## NAXD (ATP-dependent (S)-NAD(P)H-hydrate dehydratase), Macaca fascicularis [A0A2K5UW57]

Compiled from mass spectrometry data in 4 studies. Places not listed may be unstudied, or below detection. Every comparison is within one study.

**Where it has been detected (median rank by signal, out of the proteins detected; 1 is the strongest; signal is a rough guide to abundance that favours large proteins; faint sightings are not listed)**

- liver; no. 770 of 4300 (1 study)
- spinal cord; no. 1400 of 5200 (1 study)
- sperm; no. 990 of 1500 (1 study)
- cerebral cortex; no. 2000 of 5300 (1 study)

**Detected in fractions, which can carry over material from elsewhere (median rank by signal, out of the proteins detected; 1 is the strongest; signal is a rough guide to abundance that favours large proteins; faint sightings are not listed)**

- cerebral cortex, synaptosomes; no. 700 of 7900 (1 study)